3-Methoxyanthranilic acid

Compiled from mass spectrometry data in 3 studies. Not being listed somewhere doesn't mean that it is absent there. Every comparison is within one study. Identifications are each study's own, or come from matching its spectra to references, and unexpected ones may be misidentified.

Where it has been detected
* cultured cells (Eggerthella lenta)  1 study
* cultured cells (Fusobacterium nucleatum)  1 study
* cerebral cortex (Rattus norvegicus)  1 study

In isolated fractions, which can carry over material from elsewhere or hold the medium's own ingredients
* cultured cells, culture medium (Veillonella parvula)  1 study